Rattus norvegicus Tkfc (Triokinase/FMN cyclase)

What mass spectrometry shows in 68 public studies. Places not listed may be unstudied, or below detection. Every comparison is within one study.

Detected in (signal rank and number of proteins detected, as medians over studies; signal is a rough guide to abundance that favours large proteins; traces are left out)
* spermatids: #23 of 4200 (1 study)
* spermatocytes: #25 of 4300 (1 study)
* liver: #130 of 3000 (14 studies, middle half 92 to 210)
* Sertoli cells: #170 of 4400 (1 study)
* primary hepatocytes: #150 of 2200 (1 study)
* kidney: #260 of 4000 (6 studies, 90 to 330)
* testis: #270 of 3000 (4 studies, 160 to 360)
* urine: #230 of 1900 (1 study)
* liver microtissues: #160 of 880 (1 study)
* kidney tubules: #540 of 5900 (1 study)
* neurointermediate lobe of pituitary: #920 of 7400 (2 studies, 620 to 1200)
* ovary: #540 of 2400 (1 study)
* RCS cells: #700 of 3400 (1 study)
* glomerulus: #1300 of 6200 (1 study)
* heart primordium: #1600 of 7200 (1 study)
* INS-1E cells: #1900 of 10000 (1 study)
* NR8383 cells: #1200 of 3700 (2 studies, 930 to 1500)
* primitive heart tube: #1700 of 7100 (1 study)
* frontal cortex: #1700 of 6700 (1 study)
* thymus: #1300 of 3800 (1 study)
* PC12 cells: #1200 of 2900 (2 studies, 830 to 1500)
* INS-1 832/13 cells: #1400 of 3200 (1 study)
* lateral septum: #1500 of 3800 (1 study)
* cerebellar white matter: #1800 of 4900 (1 study)
* right ventricle: #2000 of 5300 (1 study)
* astrocytes: #1700 of 3700 (1 study)
* spinal cord: #2200 of 5500 (4 studies, 1500 to 3100)
* brain: #1900 of 3900 (3 studies, 820 to 1900)
* cochlea: #1300 of 2000 (1 study)
* heart left ventricle: #1700 of 3300 (2 studies, 1300 to 2200)
* bone marrow mesenchymal stromal cells: #2600 of 7300 (1 study)
* spleen: #1500 of 2600 (1 study)
* left ventricle: #2200 of 5400 (1 study)
* right atrium: #2300 of 5700 (1 study)
* prostate: #1900 of 3900 (1 study)
* cultured neuronal cells: #2500 of 6300 (1 study)
* oligodendrocyte precursor cells: #1800 of 3400 (1 study)
* trigeminal ganglion: #2300 of 4800 (1 study)
* left atrium: #2500 of 5600 (1 study)
* hippocampus: #3100 of 8000 (3 studies, 3000 to 3500)
* cerebellum molecular layer: #2500 of 5100 (1 study)
* submandibular gland: #2400 of 4700 (1 study)
* heart: #2400 of 4600 (5 studies, 2200 to 3700)
* lung: #2600 of 5100 (3 studies, 1700 to 3100)
* nucleus accumbens: #2700 of 4600 (1 study)
* INS-1 cells: #3100 of 5000 (1 study)
* medial amygdala: #3000 of 4500 (1 study)
* cardiomyocytes: #3800 of 5500 (1 study)

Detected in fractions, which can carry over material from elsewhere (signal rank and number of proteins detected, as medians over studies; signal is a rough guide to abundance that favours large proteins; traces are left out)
* juxtamedullary renal cortex, depleted of abundant proteins: #57 of 1500 (1 study)
* outer renal cortex, depleted of abundant proteins: #59 of 1500 (1 study)
* primary hepatocytes, culture medium: #46 of 720 (1 study)
* urine, extracellular vesicles: #81 of 410 (1 study)
* spermatids, manchette: #270 of 1700 (1 study)
* liver, microsomes: #610 of 5400 (1 study)
* INS-1E cells, cytoplasm: #880 of 6800 (1 study)

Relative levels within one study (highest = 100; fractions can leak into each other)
* kidney 100, liver 78, testis 67, spleen 3, down to heart 1
* kidney 100, testis 46, lung 4
* liver 100, kidney 98, testis 87, brain 5
* fractions of INS-1E cells: cytoplasm 100, whole 34, membranes 2, nucleus 2

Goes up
* liver of rats | ZSF1 obese HFpEF vs WKY control | 3.7x (n=5)

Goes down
* colonic epithelial cells isolated from male Wistar Munich rats | bile acid diet (1% w/w, 10 days) vs control diet | 1.4x (n=5)
* membrane-enriched fraction of rat L6 myoblast cell line differentiated into myotubes | 3 days of differentiation vs undifferentiated myoblasts | 1.4x (n=3)

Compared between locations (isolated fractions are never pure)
* Rattus norvegicus | brain vs liver | 16x lower (n=3)
* Rattus norvegicus INS-1E cells | cytoplasm vs total lysate | 2.3x higher (n=3)
* Rattus norvegicus INS-1E cells | membrane fraction vs total lysate | 25x lower (n=3)
* Rattus norvegicus INS-1E cells | nucleus vs total lysate | 22x lower (n=3)
* Rattus norvegicus | kidney vs lung | 43x higher (n=8, technical repeats)
* Rattus norvegicus | tubules vs glomeruli, after ex vivo perifusion | 6.3x higher (n=3)
* Rattus norvegicus | liver vs brain | 47x higher (n=8, technical repeats)
* Rattus norvegicus | lung vs kidney | 27x lower (n=4)
* Rattus norvegicus | testis vs kidney | 2.1x lower (n=4)